Subtilisin-like protease (LOC100793808), Glycine max

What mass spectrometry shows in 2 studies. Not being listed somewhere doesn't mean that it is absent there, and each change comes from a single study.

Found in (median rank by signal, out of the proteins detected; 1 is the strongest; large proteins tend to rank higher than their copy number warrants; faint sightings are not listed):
- root	no. 600 of 5500 (1 study)
- leaf	no. 5000 of 7200 (1 study)

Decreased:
- flooding (2 days) vs non-flooded, in wild type, in roots including hypocotyl of 4-day-old soybean seedlings, cultivar Enrei: 10x (n=3)
- flooding (2 days) vs non-flooded, in mutant line, in roots including hypocotyl of 4-day-old soybean seedlings, flooding-tolerant mutant line: 5.7x (n=3)